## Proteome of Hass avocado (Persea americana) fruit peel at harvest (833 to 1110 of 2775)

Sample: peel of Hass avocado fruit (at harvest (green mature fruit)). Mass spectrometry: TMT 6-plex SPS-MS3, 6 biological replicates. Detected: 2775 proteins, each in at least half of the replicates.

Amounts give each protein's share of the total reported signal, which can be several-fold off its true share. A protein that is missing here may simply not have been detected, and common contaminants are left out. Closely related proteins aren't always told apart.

swissprot: 2-methyl-6-phytyl-1,4-hydroquinone methyltransferase, chloroplastic (PaChr1g03055-t1_3055): 330 ppm; swissprot: Mitochondrial outer membrane protein porin of 36 kDa (PaCtg0266g26289-t1_26289): 330 ppm; swissprot: 40S ribosomal protein S3a (PaChr4g14669-t1_14669): 330 ppm; swissprot: Reticulon-like protein B2 (PaChr12g07566-t1_7566): 330 ppm; mercator4v5.0: regulatory factor *(RIQ) of thylakoid grana stacking (PaCtg2912g38466-t1_38466): 330 ppm; swissprot: 40S ribosomal protein S5 (PaChr2g10827-t1_10827): 330 ppm; swissprot: Beta-galactosidase 9 (PaChr8g23595-t1_23595): 330 ppm; swissprot: Ubiquitin-activating enzyme E1 2 (PaChr3g12618-t1_12618): 330 ppm; swissprot: 1,4-alpha-glucan-branching enzyme 1, chloroplastic/amyloplastic (PaCtg3213g39119-t1_39119): 330 ppm; swissprot: Long chain acyl-CoA synthetase 4 (PaChr12g07618-t1_7618): 330 ppm; swissprot: Xylose isomerase (PaChr3g11562-t1_11562): 330 ppm; swissprot: Peroxiredoxin-2 (PaChr3g13762-t1_13762): 330 ppm; swissprot: Nucleoside diphosphate kinase 2, chloroplastic (PaChr5g16175-t1_16175): 330 ppm; swissprot: Dihydroxy-acid dehydratase, chloroplastic (PaChr12g08059-t1_8059): 330 ppm; swissprot: Heat shock 70 kDa protein 14 (PaChr5g16718-t1_16718): 330 ppm; swissprot: Eukaryotic initiation factor 4A-III homolog A (PaChr11g05473-t1_5473): 330 ppm; swissprot: Uncharacterized protein At2g34160 (PaChr3g13361-t1_13361): 320 ppm; swissprot: Villin-2 (PaChr9g24660-t1_24660): 320 ppm; swissprot: Cytochrome b6-f complex iron-sulfur subunit, chloroplastic (PaChr6g19947-t1_19947): 320 ppm; swissprot: Photosystem I reaction center subunit V, chloroplastic (PaChr7g20698-t1_20698): 320 ppm; uncharacterized protein LOC129286612 (PaChr5g15761-t1_15761): 320 ppm; universal stress protein PHOS34 (PaCtg0955g30817-t1_30817): 320 ppm.
swissprot: Clathrin light chain 1 (PaCtg0212g26011-t1_26011): 320 ppm; swissprot: GTP-binding protein SAR1A (PaChr9g24646-t1_24646): 320 ppm; swissprot: Chlorophyll a-b binding protein 6A, chloroplastic (PaChr5g16043-t1_16043): 320 ppm; swissprot: Glycine-rich protein 2 (PaChr5g18171-t1_18171): 320 ppm; swissprot: Biotin carboxylase 2, chloroplastic (PaCtg5172g42072-t1_42072): 320 ppm; swissprot: Glycine cleavage system H protein 2, mitochondrial (PaChr5g17906-t1_17906): 320 ppm; swissprot: Nucleoid-associated protein At2g24020, chloroplastic (PaChr4g14406-t1_14406): 320 ppm; swissprot: Bifunctional aspartokinase/homoserine dehydrogenase 2, chloroplastic (PaChr5g16040-t1_16040): 320 ppm; swissprot: Branched-chain amino acid aminotransferase 2, chloroplastic (PaChr2g10297-t1_10297): 320 ppm; swissprot: 28 kDa ribonucleoprotein, chloroplastic (PaCtg1038g31318-t1_31318): 320 ppm; swissprot: Anthranilate synthase alpha subunit 2, chloroplastic (PaChr11g05562-t1_5562): 320 ppm; uncharacterized protein LOC129311555 (PaCtg1255g32570-t1_32570): 320 ppm; mercator4v5.0: EC_3.4 hydrolase acting on peptide bond (peptidase) (PaCtg4708g41518-t1_41518): 320 ppm; swissprot: D-3-phosphoglycerate dehydrogenase 1, chloroplastic (PaChr3g13497-t1_13497): 320 ppm; swissprot: Protein CURVATURE THYLAKOID 1D, chloroplastic (PaChr1g01021-t1_1021): 320 ppm; swissprot: ATP-citrate synthase alpha chain protein 3 (PaCtg0239g26129-t1_26129): 320 ppm; swissprot: V-type proton ATPase subunit C (PaChr2g10666-t1_10666): 320 ppm; PaCtg0547g28016-t1_28016: 320 ppm; swissprot: 4-alpha-glucanotransferase, chloroplastic/amyloplastic (PaChr4g15538-t1_15538): 320 ppm; swissprot: Tubulin beta-4 chain (PaChr1g01529-t1_1529): 320 ppm; swissprot: Protein SGT1 homolog (PaChr1g02017-t1_2017): 320 ppm; swissprot: 60S ribosomal protein L31 (PaChr2g09014-t1_9014): 320 ppm.
swissprot: Long chain acyl-CoA synthetase 8 (PaChr3g12962-t1_12962): 320 ppm; swissprot: GTP-binding protein SAR1B (PaChr9g23912-t1_23912): 310 ppm; swissprot: Probable fructokinase-6, chloroplastic (PaChr5g16482-t1_16482): 310 ppm; swissprot: Profilin-1 (PaChr2g09874-t1_9874): 310 ppm; swissprot: Ferredoxin-dependent glutamate synthase, chloroplastic (PaChr9g25045-t1_25045): 310 ppm; swissprot: (S)-coclaurine N-methyltransferase (PaCtg0266g26309-t1_26309): 310 ppm; swissprot: Galactokinase (PaChr9g23862-t1_23862): 310 ppm; swissprot: Ubiquitin-conjugating enzyme E2 36 (PaChr8g22790-t1_22790): 310 ppm; swissprot: Probable aspartyl aminopeptidase (PaCtg3916g40398-t1_40398): 310 ppm; swissprot: Probable phosphoribosylformylglycinamidine synthase, chloroplastic/mitochondrial (PaChr7g20087-t1_20087): 310 ppm; swissprot: Histone H3.3 (PaChr7g20162-t1_20162): 310 ppm; swissprot: Plastidic glucose transporter 4 (PaChr9g24128-t1_24128): 310 ppm; swissprot: Protein LIGHT-DEPENDENT SHORT HYPOCOTYLS 3 (PaCtg2313g36982-t1_36982): 310 ppm; swissprot: 60S ribosomal protein L35 (PaChr5g18199-t1_18199): 310 ppm; swissprot: Acetyl-coenzyme A carboxylase carboxyl transferase subunit alpha, chloroplastic (PaCtg0156g25880-t1_25880): 310 ppm; swissprot: Phosphoribosylamine--glycine ligase, chloroplastic (PaChr6g19816-t1_19816): 310 ppm; swissprot: (S)-2-hydroxy-acid oxidase GLO1 (PaChr5g18056-t1_18056): 310 ppm; swissprot: Peroxidase 12 (PaCtg5924g42706-t1_42706): 310 ppm; swissprot: GTP-binding protein YPTM2 (PaChr8g22018-t1_22018): 310 ppm; swissprot: Phosphoribosylamine--glycine ligase, chloroplastic (PaCtg4488g41219-t1_41219): 310 ppm; 15.7 kDa heat shock proteinperoxisomal-like (PaChr2g11194-t1_11194): 310 ppm; swissprot: Ras-related protein Rab7 (PaChr2g08703-t1_8703): 310 ppm.
swissprot: Heterogeneous nuclear ribonucleoprotein 1 (PaChr2g10582-t1_10582): 310 ppm; swissprot: Bifunctional aspartate aminotransferase and glutamate/aspartate-prephenate aminotransferase (PaChr11g06680-t1_6680): 310 ppm; swissprot: Adenylosuccinate synthetase 2, chloroplastic (PaChr5g16929-t1_16929): 310 ppm; swissprot: Peroxisome biogenesis protein 19-1 (PaChr1g02641-t1_2641): 310 ppm; swissprot: Photosystem I reaction center subunit VI-2, chloroplastic (PaChr2g08750-t1_8750): 310 ppm; mercator4v5.0: D-2-hydroxyglutarate synthas (PaCtg0515g27791-t1_27791): 310 ppm; uncharacterized protein LOC107471810 (PaCtg3282g39264-t1_39264): 310 ppm; swissprot: Fructose-1,6-bisphosphatase, cytosolic (PaChr8g23234-t1_23234): 300 ppm; swissprot: Methyl-CpG-binding domain-containing protein 10 (PaChr2g09658-t1_9658): 300 ppm; swissprot: Heat shock protein 90-5, chloroplastic (PaChr5g16413-t1_16413): 300 ppm; swissprot: 60S ribosomal protein L3 (PaCtg0124g25659-t1_25659): 300 ppm; swissprot: Mitochondrial outer membrane protein porin of 36 kDa (PaCtg5641g42492-t1_42492): 300 ppm; swissprot: Cytosolic endo-beta-N-acetylglucosaminidase 1 (PaChr1g03419-t1_3419): 300 ppm; swissprot: Alternative NAD(P)H-ubiquinone oxidoreductase C1, chloroplastic/mitochondrial (PaChr7g20277-t1_20277): 300 ppm; uncharacterized protein LOC111914967 (PaChr4g14693-t1_14693): 300 ppm; swissprot: Ras-related protein RABH1b (PaChr6g18490-t1_18490): 300 ppm; swissprot: Probably inactive receptor-like protein kinase At2g46850 (PaChr6g18740-t1_18740): 300 ppm; swissprot: Dynamin-related protein 1E (PaChr8g23137-t1_23137): 300 ppm; swissprot: Villin-4 (PaChr3g11474-t1_11474): 300 ppm; swissprot: Eukaryotic translation initiation factor 3 subunit F (PaChr2g10702-t1_10702): 300 ppm; swissprot: Protein IN2-1 homolog B (PaChr9g24762-t1_24762): 300 ppm; uncharacterized protein LOC111902776 isoform X2 (PaChr7g20879-t1_20879): 300 ppm.
swissprot: Phosphoribulokinase, chloroplastic (PaChr1g03174-t1_3174): 300 ppm; swissprot: Glycerol-3-phosphate dehydrogenase (PaCtg3422g39559-t1_39559): 300 ppm; swissprot: Heat shock factor-binding protein (PaChr10g04784-t1_4784): 300 ppm; swissprot: 10 kDa chaperonin 2, chloroplastic (PaChr8g23134-t1_23134): 300 ppm; swissprot: Mitochondrial import receptor subunit TOM20 (PaChr8g23521-t1_23521): 300 ppm; swissprot: Putative glucose-6-phosphate 1-epimerase (PaChr3g11511-t1_11511): 300 ppm; swissprot: Thioredoxin H-type (PaChr2g10173-t1_10173): 300 ppm; swissprot: Probable NAD(P)H dehydrogenase (quinone) FQR1-like 1 (PaChr6g19925-t1_19925): 300 ppm; swissprot: Isocitrate dehydrogenase (PaChr5g16844-t1_16844): 290 ppm; swissprot: Chaperone protein ClpB3, mitochondrial (PaCtg2393g37202-t1_37202): 290 ppm; swissprot: Eukaryotic peptide chain release factor subunit 1-3 (PaChr1g00308-t1_308): 290 ppm; swissprot: NADPH-dependent oxidoreductase 2-alkenal reductase (PaCtg0240g26147-t1_26147): 290 ppm; swissprot: Probable acyl-CoA dehydrogenase IBR3 (PaChr10g04841-t1_4841): 290 ppm; uncharacterized protein LOC129884576 (PaChr2g10100-t1_10100): 290 ppm; swissprot: Inosine-5'-monophosphate dehydrogenase 2 (PaChr5g17856-t1_17856): 290 ppm; swissprot: Methyl-CpG-binding domain-containing protein 11 (PaChr5g17673-t1_17673): 290 ppm; swissprot: 60S ribosomal protein L5 (PaCtg2649g37823-t1_37823): 290 ppm; swissprot: Glutamine synthetase leaf isozyme, chloroplastic (PaChr10g04191-t1_4191): 290 ppm; swissprot: Glucose-1-phosphate adenylyltransferase small subunit 2, chloroplastic (PaCtg0560g28110-t1_28110): 290 ppm; swissprot: UBP1-associated protein 2C (PaChr5g15648-t1_15648): 290 ppm; swissprot: Flavonol synthase/flavanone 3-hydroxylase (PaChr11g06196-t1_6196): 290 ppm; uncharacterized protein LOC18100775 isoform X1 (PaChr5g17060-t1_17060): 290 ppm.
swissprot: Protein WEAK CHLOROPLAST MOVEMENT UNDER BLUE LIGHT 1 (PaChr11g06166-t1_6166): 290 ppm; mercator4v5.0: component *(eIF3g) of eIF3 mRNA-to-PIC binding complex (PaChr7g21711-t1_21711): 290 ppm; swissprot: Vesicle-fusing ATPase (PaChr6g19255-t1_19255): 290 ppm; swissprot: Plastidic ATP/ADP-transporter (PaChr3g13447-t1_13447): 290 ppm; swissprot: Monodehydroascorbate reductase, chloroplastic/mitochondrial (PaCtg0259g26245-t1_26245): 290 ppm; swissprot: Tryptophan synthase alpha chain, chloroplastic (PaChr1g03048-t1_3048): 290 ppm; swissprot: Glucose-6-phosphate 1-dehydrogenase, chloroplastic (PaChr2g10734-t1_10734): 280 ppm; swissprot: ATP-dependent 6-phosphofructokinase 3 (PaChr2g09897-t1_9897): 280 ppm; swissprot: Calvin cycle protein CP12-3, chloroplastic (PaChr2g09072-t1_9072): 280 ppm; swissprot: 60S ribosomal protein L8 (PaChr1g00867-t1_867): 280 ppm; swissprot: Probable methionine--tRNA ligase (PaChr11g06437-t1_6437): 280 ppm; swissprot: Probable LL-diaminopimelate aminotransferase, chloroplastic (PaChr2g09116-t1_9116): 280 ppm; swissprot: UTP--glucose-1-phosphate uridylyltransferase (PaCtg0621g28506-t1_28506): 280 ppm; swissprot: Chaperone protein dnaJ 10 (PaChr3g14197-t1_14197): 280 ppm; swissprot: Protein FATTY ACID EXPORT 3, chloroplastic (PaChr1g00698-t1_698): 280 ppm; swissprot: N-carbamoylputrescine amidase (PaChr1g00702-t1_702): 280 ppm; swissprot: Phosphoinositide phospholipase C 2 (PaChr9g24837-t1_24837): 280 ppm; uncharacterized protein LOC129321375 (PaChr1g01364-t1_1364): 280 ppm; swissprot: Aldehyde dehydrogenase family 3 member H1 (PaCtg0553g28056-t1_28056): 280 ppm; swissprot: Oleosin Ara h 15.0101 (PaChr2g09893-t1_9893): 280 ppm; swissprot: Glycerophosphodiester phosphodiesterase GDPD5 (PaChr11g05592-t1_5592): 280 ppm; swissprot: GTP-binding nuclear protein Ran-A1 (PaChr5g16689-t1_16689): 280 ppm.
mercator4v5.0: regulatory protein *(CTI) of polymeric acetyl-CoA carboxylase (PaChr1g02593-t1_2593): 280 ppm; swissprot: Oxysterol-binding protein-related protein 3C (PaChr5g18266-t1_18266): 280 ppm; swissprot: Copper transport protein CCH (PaCtg0887g30424-t1_30424): 280 ppm; mercator4v5.0: Prgrammed Cell Death regulatory factor *(PDCD5) (PaChr12g07998-t1_7998): 280 ppm; swissprot: 60S ribosomal protein L21-2 (PaChr2g11355-t1_11355): 280 ppm; swissprot: Plant UBX domain-containing protein 3 (PaCtg0854g30201-t1_30201): 280 ppm; altered inheritance of mitochondria protein 3-like (PaCtg1210g32318-t1_32318): 280 ppm; mercator4v5.0: hydroxyacyl-ACP dehydratase *(ptHD)) (PaCtg2145g36498-t1_36498): 280 ppm; swissprot: TOM1-like protein 3 (PaChr2g08293-t1_8293): 280 ppm; mercator4v5.0: proteasome assembly chaperone PAC1 (PaCtg0800g29955-t1_29955): 280 ppm; uncharacterized protein LOC105786590 (PaChr1g00575-t1_575): 280 ppm; swissprot: Coatomer subunit delta-2 (PaChr1g00522-t1_522): 280 ppm; swissprot: Endoplasmin homolog (PaChr7g21503-t1_21503): 270 ppm; swissprot: Oryzain gamma chain (PaChr9g25210-t1_25210): 270 ppm; uncharacterized protein LOC129308806 (PaChr3g13554-t1_13554): 270 ppm; swissprot: UDP-glucuronic acid decarboxylase 6 (PaChr3g12819-t1_12819): 270 ppm; swissprot: Basic transcription factor 3 (PaCtg1398g33402-t1_33402): 270 ppm; swissprot: Beta-glucosidase 18 (PaCtg5184g42083-t1_42083): 270 ppm; swissprot: 65-kDa microtubule-associated protein 1 (PaChr2g08127-t1_8127): 270 ppm; swissprot: Glyoxysomal fatty acid beta-oxidation multifunctional protein MFP-a (PaCtg3014g38664-t1_38664): 270 ppm; swissprot: Probable glutamyl endopeptidase, chloroplastic (PaCtg2081g36244-t1_36244): 270 ppm; swissprot: 3-oxoacyl-[acyl-carrier-protein] reductase, chloroplastic (PaChr5g16149-t1_16149): 270 ppm.
swissprot: 60S ribosomal protein L27a-3 (PaCtg0199g25996-t1_25996): 270 ppm; swissprot: 3-oxoacyl-[acyl-carrier-protein] synthase I, chloroplastic (PaChr7g21740-t1_21740): 270 ppm; swissprot: Citrate synthase, mitochondrial (PaChr2g09041-t1_9041): 270 ppm; swissprot: Diaminopimelate epimerase, chloroplastic (PaCtg1350g33089-t1_33089): 270 ppm; swissprot: Adenine phosphoribosyltransferase 1, chloroplastic (PaCtg1175g32132-t1_32132): 270 ppm; swissprot: Peroxidase 73 (PaChr3g13876-t1_13876): 270 ppm; swissprot: WD40 repeat-containing protein HOS15 (PaChr3g13946-t1_13946): 270 ppm; swissprot: Glutathione S-transferase zeta class (PaChr4g15168-t1_15168): 270 ppm; swissprot: Cytochrome b5 (PaCtg1616g34432-t1_34432): 270 ppm; swissprot: Protein BOBBER 1 (PaChr1g02154-t1_2154): 270 ppm; swissprot: 40S ribosomal protein S24-2 (PaChr1g02385-t1_2385): 270 ppm; swissprot: SH3 domain-containing protein 3 (PaCtg1932g35651-t1_35651): 270 ppm; swissprot: Vacuolar-sorting protein BRO1 (PaChr4g15047-t1_15047): 270 ppm; swissprot: Ribosome-recycling factor, chloroplastic (PaCtg6338g42920-t1_42920): 260 ppm; mercator4v5.0: component *(eIF3g) of eIF3 mRNA-to-PIC binding complex (PaChr5g18297-t1_18297): 260 ppm; swissprot: Probable histone H2A variant 3 (PaChr6g19550-t1_19550): 260 ppm; (+)-neomenthol dehydrogenase (PaCtg3180g39035-t1_39035): 260 ppm; swissprot: Proteasome subunit alpha type-2-A (PaChr7g20540-t1_20540): 260 ppm; swissprot: Uncharacterized protein At5g49945 (PaChr2g08504-t1_8504): 260 ppm; swissprot: Glutamate--glyoxylate aminotransferase 2 (PaChr10g04685-t1_4685): 260 ppm; swissprot: Probable ubiquitin-conjugating enzyme E2 16 (PaCtg0499g27720-t1_27720): 260 ppm; swissprot: Plastidial pyruvate kinase 2 (PaCtg0868g30303-t1_30303): 260 ppm.
swissprot: Beta-glucosidase 4 (PaChr12g07363-t1_7363): 260 ppm; swissprot: Plant UBX domain-containing protein 8 (PaChr1g02794-t1_2794): 260 ppm; swissprot: NADH dehydrogenase [ubiquinone] iron-sulfur protein 7, mitochondrial (PaChr2g09916-t1_9916): 260 ppm; uncharacterized protein LOC111885841 (PaChr1g03190-t1_3190): 260 ppm; swissprot: Glutamate decarboxylase 1 (PaCtg4471g41192-t1_41192): 260 ppm; swissprot: Argininosuccinate synthase, chloroplastic (PaChr5g16126-t1_16126): 260 ppm; mercator4v5.0: component *(eIF3l) of eIF3 mRNA-to-PIC binding complex (PaChr2g08749-t1_8749): 260 ppm; swissprot: Probable acetyl-CoA acetyltransferase, cytosolic 2 (PaChr3g12954-t1_12954): 260 ppm; swissprot: Histone H2AX (PaChr9g24593-t1_24593): 260 ppm; swissprot: Eukaryotic peptide chain release factor subunit 1-3 (PaChr4g15171-t1_15171): 260 ppm; swissprot: Asparagine--tRNA ligase, cytoplasmic 1 (PaCtg0535g27957-t1_27957): 260 ppm; swissprot: THO complex subunit 7B (PaChr1g03136-t1_3136): 260 ppm; swissprot: Proteasome subunit beta type-1 (PaChr8g23005-t1_23005): 260 ppm; swissprot: Ubiquitin domain-containing protein DSK2b (PaChr1g00163-t1_163): 260 ppm; swissprot: Tryptophan synthase beta chain 2, chloroplastic (PaCtg1847g35371-t1_35371): 260 ppm; swissprot: 40S ribosomal protein S20-2 (PaChr1g02733-t1_2733): 260 ppm; swissprot: Proteasome subunit beta type-4 (PaChr1g02936-t1_2936): 260 ppm; swissprot: Methyl-CpG-binding domain-containing protein 11 (PaChr2g08684-t1_8684): 260 ppm; swissprot: Acyl-CoA-binding domain-containing protein 3 (PaChr8g23226-t1_23226): 260 ppm; embryogenesis-like protein (PaChr9g24880-t1_24880): 250 ppm; swissprot: Proteasome subunit beta type-7-B (PaChr2g09229-t1_9229): 250 ppm; swissprot: Dolichyl-diphosphooligosaccharide--protein glycosyltransferase subunit 1A (PaChr1g00203-t1_203): 250 ppm.
swissprot: Protein STRICTOSIDINE SYNTHASE-LIKE 3 (PaChr1g02290-t1_2290): 250 ppm; swissprot: Ubiquitin-conjugating enzyme E2 35 (PaChr12g07776-t1_7776): 250 ppm; swissprot: Phloretin 4'-O-glucosyltransferase (PaCtg2673g37889-t1_37889): 250 ppm; swissprot: V-type proton ATPase subunit G (PaChr12g07434-t1_7434): 250 ppm; enoyl-[acyl-carrier-protein] reductasemitochondrial-like isoform X2 (PaChr2g09285-t1_9285): 250 ppm; uncharacterized protein LOC129874033 (PaChr5g15799-t1_15799): 250 ppm; uncharacterized protein LOC129288170 isoform X1 (PaChr6g18429-t1_18429): 250 ppm; swissprot: Acylamino-acid-releasing enzyme (PaChr11g06084-t1_6084): 250 ppm; swissprot: Alkaline/neutral invertase CINV2 (PaChr5g17745-t1_17745): 250 ppm; swissprot: Phospho-2-dehydro-3-deoxyheptonate aldolase 1, chloroplastic (PaChr1g00988-t1_988): 250 ppm; swissprot: Pantothenate kinase 2 (PaChr7g21137-t1_21137): 250 ppm; swissprot: Persulfide dioxygenase ETHE1 homolog, mitochondrial (PaChr6g19318-t1_19318): 250 ppm; swissprot: Chloroplast envelope quinone oxidoreductase homolog (PaCtg0728g29416-t1_29416): 250 ppm; mercator4v5.0: fission factor *(PMD) (PaChr6g19367-t1_19367): 250 ppm; mercator4v5.0: accessory protein *(COQ9) (PaChr9g25188-t1_25188): 250 ppm; swissprot: DEAD-box ATP-dependent RNA helicase 37 (PaChr3g13558-t1_13558): 250 ppm; swissprot: 3-phosphoshikimate 1-carboxyvinyltransferase, chloroplastic (PaChr1g02731-t1_2731): 250 ppm; swissprot: Phosphoserine aminotransferase 2, chloroplastic (PaChr5g17632-t1_17632): 250 ppm; swissprot: UMP-CMP kinase 3 (PaChr1g03091-t1_3091): 250 ppm; swissprot: EH domain-containing protein 1 (PaChr3g12358-t1_12358): 250 ppm; swissprot: UPF0678 fatty acid-binding protein-like protein At1g79260 (PaCtg0225g26066-t1_26066): 250 ppm; swissprot: Heat shock 70 kDa protein 4 (PaCtg2802g38214-t1_38214): 250 ppm.
swissprot: Endochitinase (PaChr4g14722-t1_14722): 240 ppm; protein DUF642 L-GALACTONO-1 4-LACTONE-RESPONSIVE GENE 2 isoform X1 (PaChr2g08621-t1_8621): 240 ppm; swissprot: Co-chaperone protein p23-1 (PaChr3g11952-t1_11952): 240 ppm; swissprot: Glutamine synthetase nodule isozyme (PaChr1g01310-t1_1310): 240 ppm; swissprot: Protochlorophyllide reductase, chloroplastic (PaChr12g06796-t1_6796): 240 ppm; uncharacterized protein LOC18100775 isoform X1 (PaChr3g11431-t1_11431): 240 ppm; swissprot: Pectinesterase 3 (PaChr3g12200-t1_12200): 240 ppm; swissprot: Sulfite reductase 1 [ferredoxin], chloroplastic (PaCtg0132g25679-t1_25679): 240 ppm; swissprot: Isocitrate dehydrogenase (PaCtg1912g35562-t1_35562): 240 ppm; swissprot: Cytochrome c oxidase subunit 6a, mitochondrial (PaChr2g10311-t1_10311): 240 ppm; swissprot: Phosphoribosylformylglycinamidine cyclo-ligase, chloroplastic (PaChr4g14658-t1_14658): 240 ppm; swissprot: Leucine aminopeptidase (PaChr5g18075-t1_18075): 240 ppm; swissprot: Aminopeptidase M1 (PaCtg0533g27941-t1_27941): 240 ppm; swissprot: Phosphoribosylglycinamide formyltransferase, chloroplastic (PaChr11g05555-t1_5555): 240 ppm; swissprot: Probable mitochondrial import inner membrane translocase subunit TIM21 (PaChr2g10829-t1_10829): 240 ppm; swissprot: Probable aldo-keto reductase 1 (PaCtg1042g31335-t1_31335): 240 ppm; swissprot: Alpha-xylosidase 1 (PaCtg1897g35512-t1_35512): 240 ppm; swissprot: Serine--tRNA ligase (PaCtg3005g38649-t1_38649): 240 ppm; swissprot: Protein argonaute 4A (PaCtg1100g31656-t1_31656): 240 ppm; swissprot: Succinate--CoA ligase (PaChr1g00386-t1_386): 240 ppm; swissprot: 1,4-alpha-glucan-branching enzyme 1, chloroplastic/amyloplastic (PaChr5g17398-t1_17398): 240 ppm; swissprot: 2-alkenal reductase (NADP(+)-dependent) (PaCtg0637g28731-t1_28731): 240 ppm.
swissprot: Protein ILITYHIA (PaChr12g08093-t1_8093): 240 ppm; swissprot: 7-deoxyloganetin glucosyltransferase (PaChr1g00985-t1_985): 240 ppm; swissprot: Polyadenylate-binding protein RBP45B (PaCtg0334g26772-t1_26772): 240 ppm; uncharacterized protein LOC108486379 (PaChr9g25062-t1_25062): 240 ppm; uncharacterized protein LOC129290179 (PaCtg1293g32798-t1_32798): 240 ppm; swissprot: 2-alkenal reductase (NADP(+)-dependent) (PaChr4g15355-t1_15355): 240 ppm; swissprot: Synaptotagmin-1 (PaChr1g00923-t1_923): 240 ppm; swissprot: Probable pectinesterase/pectinesterase inhibitor 51 (PaChr4g15247-t1_15247): 240 ppm; swissprot: RGG repeats nuclear RNA binding protein A (PaCtg2088g36262-t1_36262): 240 ppm; swissprot: Signal recognition particle 43 kDa protein, chloroplastic (PaChr4g14699-t1_14699): 240 ppm; swissprot: Probable methyltransferase PMT11 (PaCtg0437g27247-t1_27247): 240 ppm; swissprot: ATP-dependent Clp protease proteolytic subunit 4, chloroplastic (PaChr5g17117-t1_17117): 240 ppm; swissprot: L-lactate dehydrogenase A (PaChr6g18395-t1_18395): 240 ppm; swissprot: Sterol carrier protein 2 (PaChr7g20229-t1_20229): 230 ppm; swissprot: Glycine dehydrogenase (decarboxylating) B, mitochondrial (PaChr3g13965-t1_13965): 230 ppm; swissprot: Probable aquaporin PIP1-4 (PaChr2g08428-t1_8428): 230 ppm; swissprot: Eukaryotic translation initiation factor isoform 4G-1 (PaChr5g17167-t1_17167): 230 ppm; swissprot: Peroxidase 12 (PaCtg0240g26140-t1_26140): 230 ppm; swissprot: V-type proton ATPase subunit d2 (PaChr9g24859-t1_24859): 230 ppm; swissprot: Fructose-1,6-bisphosphatase, chloroplastic (PaChr3g13287-t1_13287): 230 ppm; swissprot: S-formylglutathione hydrolase (PaChr1g01570-t1_1570): 230 ppm; swissprot: Phosphomannomutase (PaChr2g08365-t1_8365): 230 ppm.
swissprot: NADH dehydrogenase [ubiquinone] iron-sulfur protein 7, mitochondrial (PaChr2g08836-t1_8836): 230 ppm; swissprot: RGS1-HXK1-interacting protein 1 (PaChr1g01392-t1_1392): 230 ppm; uncharacterized protein At5g39570-like (PaChr1g00012-t1_12): 230 ppm; mercator4v5.0: EC_3.4 hydrolase acting on peptide bond (peptidase) (PaCtg5920g42702-t1_42702): 230 ppm; swissprot: Golgin candidate 5 (PaChr3g13766-t1_13766): 230 ppm; swissprot: Methylmalonate-semialdehyde dehydrogenase [acylating], mitochondrial (PaChr2g10415-t1_10415): 230 ppm; swissprot: Eukaryotic translation initiation factor 3 subunit K (PaChr1g01155-t1_1155): 230 ppm; swissprot: 14-3-3-like protein D (PaCtg4210g40843-t1_40843): 230 ppm; swissprot: Protein PHOSPHATE-INDUCED 1 (PaChr10g04862-t1_4862): 230 ppm; swissprot: (S)-ureidoglycine aminohydrolase (PaChr1g03109-t1_3109): 230 ppm; swissprot: Serine hydroxymethyltransferase, mitochondrial (PaCtg1210g32313-t1_32313): 220 ppm; swissprot: Pyruvate kinase isozyme G, chloroplastic (PaChr1g02568-t1_2568): 220 ppm; uncharacterized protein LOC129888644 (PaCtg1544g34062-t1_34062): 220 ppm; swissprot: Polyadenylate-binding protein 5 (PaChr9g24882-t1_24882): 220 ppm.